== Flavobacterium johnsoniae Fjoh_3524 – RagB/SusD domain protein ==

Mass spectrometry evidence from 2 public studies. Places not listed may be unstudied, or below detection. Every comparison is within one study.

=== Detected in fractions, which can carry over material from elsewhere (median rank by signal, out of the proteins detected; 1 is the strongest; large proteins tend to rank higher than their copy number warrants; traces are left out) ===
cultured cells, membranes — #200 of 1800 (1 study)
cultured cells, outer membrane — #380 of 1800 (1 study)
cultured cells, culture medium — #340 of 1200 (1 study)
cultured cells, soluble fraction — #660 of 2400 (1 study)